## Chitinase 2 (Cht2), Oryza sativa [Q7DNA1]

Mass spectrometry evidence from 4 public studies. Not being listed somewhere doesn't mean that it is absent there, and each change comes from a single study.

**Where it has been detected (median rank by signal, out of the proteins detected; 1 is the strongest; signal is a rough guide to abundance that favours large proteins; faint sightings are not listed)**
- leaf (Oryza sativa with Magnaporthe oryzae)	no. 200 of 2300 (1 study)
- leaf	no. 730 of 7700 (2 studies, 300 to 1200)
- seedling	no. 1100 of 4200 (1 study)

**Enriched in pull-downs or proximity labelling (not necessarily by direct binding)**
- pull-down from GPX1-overexpressing line vs wild type, in pull-downs from native extracts of 2-week-old rice seedlings: 4.9× (n=3)

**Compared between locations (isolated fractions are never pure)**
- seed vs leaf, in Oryza sativa: 33× lower (n=3)